Tyrosine-protein phosphatase non-receptor type 11 (Ptpn11), Rattus norvegicus

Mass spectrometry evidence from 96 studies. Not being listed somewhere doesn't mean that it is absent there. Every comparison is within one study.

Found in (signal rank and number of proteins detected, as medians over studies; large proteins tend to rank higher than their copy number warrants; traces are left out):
  lateral septum | rank 350 of 3800 (1 study)
  neurointermediate lobe of pituitary | rank 500 of 7400 (2 studies, 470 to 530)
  cerebellar white matter | rank 490 of 4900 (1 study)
  frontal cortex | rank 560 of 5800 (2 studies, 540 to 580)
  right atrium | rank 600 of 5700 (1 study)
  cerebellum molecular layer | rank 580 of 5100 (1 study)
  left atrium | rank 660 of 5600 (1 study)
  primitive heart tube | rank 780 of 7100 (1 study)
  right ventricle | rank 690 of 5300 (1 study)
  oligodendrocyte precursor cells | rank 550 of 3400 (1 study)
  left ventricle | rank 700 of 5400 (1 study)
  blood | rank 360 of 1400 (1 study)
  trigeminal ganglion | rank 770 of 4800 (1 study)
  hippocampus | rank 720 of 4200 (10 studies, middle half 630 to 860)
  medial prefrontal cortex | rank 760 of 4500 (1 study)
  cerebral cortex | rank 720 of 3900 (1 study)
  cardiomyocytes | rank 730 of 4000 (3 studies, 680 to 1500)
  INS-1 cells | rank 850 of 5000 (1 study)
  spinal cord | rank 900 of 5500 (4 studies, 560 to 1200)
  INS-1 832/13 cells | rank 690 of 3200 (1 study)
  C6 cells | rank 460 of 1300 (1 study)
  heart primordium | rank 1100 of 7200 (1 study)
  atrial cardiomyocytes | rank 860 of 4400 (1 study)
  nucleus accumbens | rank 1000 of 5900 (2 studies, 420 to 1600)
  ependymal cells | rank 450 of 1100 (1 study)
  neocortex | rank 770 of 3300 (1 study)
  medial amygdala | rank 980 of 4500 (1 study)
  cortical neurons | rank 850 of 3300 (2 studies, 820 to 890)
  cultured neuronal cells | rank 1200 of 6300 (1 study)
  tibialis anterior muscle | rank 390 of 640 (1 study)
  heart left ventricle | rank 910 of 3300 (4 studies, 200 to 1400)
  PC12 cells | rank 950 of 3600 (3 studies, 420 to 1000)
  INS-1E cells | rank 1300 of 6300 (2 studies, 1100 to 1400)
  heart | rank 740 of 2100 (12 studies, middle half 610 to 880)
  heart ventricle | rank 750 of 2100 (1 study)
  brain | rank 930 of 3200 (9 studies, middle half 690 to 1000)
  astrocytes | rank 1000 of 3700 (1 study)
  cardiac fibroblasts | rank 910 of 2800 (1 study)
  cochlea | rank 820 of 2000 (1 study)
  spinal dorsal horn | rank 770 of 1700 (1 study)
  RCS cells | rank 1100 of 3400 (1 study)
  ovary | rank 940 of 2400 (1 study)
  thymus | rank 1300 of 3800 (1 study)
  R28 cells | rank 1300 of 4200 (1 study)
  plantaris muscle | rank 720 of 1100 (1 study)
  lung | rank 1600 of 5100 (3 studies, 1300 to 1700)
  spleen | rank 1200 of 2600 (1 study)
  Sertoli cells | rank 1600 of 4400 (1 study)
  cardiomyocyte-neuron co-culture | rank 1200 of 2500 (1 study)
  skeletal muscle | rank 1200 of 2600 (2 studies, 940 to 1600)
  muscle | rank 980 of 1400 (1 study)
  submandibular gland | rank 1800 of 4700 (1 study)
  kidney | rank 2100 of 6200 (4 studies, 1800 to 2600)
  prostate | rank 1700 of 3900 (1 study)
  bone marrow mesenchymal stromal cells | rank 2300 of 7300 (1 study)
  liver | rank 1600 of 3400 (11 studies, middle half 1500 to 1800)
  glomerulus | rank 2300 of 6200 (1 study)
  spermatocytes | rank 2200 of 4300 (1 study)
  testis | rank 1800 of 2900 (3 studies, 1700 to 2400)
  NR8383 cells | rank 2600 of 6000 (1 study)
  kidney tubules | rank 2600 of 5900 (1 study)

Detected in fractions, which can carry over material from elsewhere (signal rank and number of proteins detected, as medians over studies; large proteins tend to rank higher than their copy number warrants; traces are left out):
  frontal cortex, synaptosomes | rank 740 of 6700 (1 study)
  INS-1E cells, cytoplasm | rank 750 of 6800 (1 study)
  PC12 cells, culture medium | rank 430 of 1900 (1 study)
  cultured neuronal cells, culture medium | rank 610 of 2900 (1 study)
  hippocampus, synaptoneurosomes | rank 970 of 3800 (1 study)

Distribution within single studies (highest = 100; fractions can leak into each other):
  brain 100, heart 85, skeletal muscle 70, spleen 50, down to kidney 21
  microvascular fragment spheroids 100, angiotumoroids 72, tumor cell spheroids 48
  fractions of INS-1E cells: cytoplasm 100, whole 35, nucleus 3, membranes 2

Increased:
  7-day myotubes vs undifferentiated myoblasts [membrane-enriched fraction of rat L6 myoblast cell line differentiated into myotubes]: 1.6× (n=3)

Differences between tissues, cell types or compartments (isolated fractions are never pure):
  brain vs liver [Rattus norvegicus]: 3.1× higher (n=3)
  cardiac fibroblasts vs cardiomyocytes [Rattus norvegicus]: 1.6× lower (n=3)
  cytoplasm vs total lysate [Rattus norvegicus INS-1E cells]: 2.2× higher (n=3)
  membrane fraction vs total lysate [Rattus norvegicus INS-1E cells]: 26× lower (n=3)
  nucleus vs total lysate [Rattus norvegicus INS-1E cells]: 15× lower (n=3)
  liver vs brain [Rattus norvegicus]: 4.9× lower (n=8, technical repeats)
  lung vs kidney [Rattus norvegicus]: 1.6× higher (n=4)
  skeletal muscle vs liver, both fresh frozen [Rattus norvegicus]: 2.3× higher (n=4)
  leg muscle vs kidney [Rattus norvegicus]: 1.9× higher (n=4)